Title: HISN7 Bifunctional phosphatase IMPL2, chloroplastic, Arabidopsis thaliana

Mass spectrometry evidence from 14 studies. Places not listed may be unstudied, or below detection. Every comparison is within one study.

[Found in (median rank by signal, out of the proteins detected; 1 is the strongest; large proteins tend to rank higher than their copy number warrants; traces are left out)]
* seedling; rank 2200 of 5400 (7 studies, 1700 to 3000)
* rosette; rank 1700 of 2500 (1 study)
* whole plant; rank 2500 of 4900 (3 studies, 2300 to 4800)
* leaf; rank 2500 of 3700 (1 study)
* root; rank 3900 of 7300 (2 studies, 3500 to 4300)
* shoot; rank 4100 of 6100 (2 studies, 3800 to 4400)

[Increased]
* seedlings of Arabidopsis thaliana Col-0 | gun1-101 clpc1 double mutant (20 days) vs wild type (11 days) | quantified only in gun1 clpc1 double (n=3)
* Arabidopsis thaliana Col-0 plants | carbon starvation vs control with carbon | 2.1× (n=4)
* Arabidopsis thaliana plants | carbon starvation vs control with carbon, in atg5 knockout | 2.2× (n=4)
* Arabidopsis thaliana plants | carbon starvation vs control with carbon, in atg7 knockout | 2.6× (n=4)
* Arabidopsis thaliana plants | carbon starvation vs control with carbon, in atg8 nine-gene mutant | 2× (n=4)

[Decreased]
* 8-day-old dark-grown seedlings of Arabidopsis thaliana | lon1-1 mutant vs wild type Col-0 | 1.5× (n=3)